CCX4 – Cation/calcium exchanger 4 in Arabidopsis thaliana [Q9SYG9]

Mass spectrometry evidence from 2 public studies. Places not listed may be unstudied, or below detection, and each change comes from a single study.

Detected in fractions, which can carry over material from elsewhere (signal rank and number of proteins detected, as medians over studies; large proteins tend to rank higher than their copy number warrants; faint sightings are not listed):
cultured cells, clathrin-coated vesicles | rank 950 of 3400 (1 study)
seed, monosomes | rank 1600 of 6300 (1 study)

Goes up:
Cvi-0 vs Col-0, imbibed seeds, monosomal fraction [seeds of Arabidopsis thaliana accession Cvi-0 vs seeds of Arabidopsis thaliana accession Col-0]: 1.8x (n=3)

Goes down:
imbibed (48 h) vs after-ripened seeds, monosomal fraction [seeds of Arabidopsis thaliana accession Col-0]: 3.2x (n=3)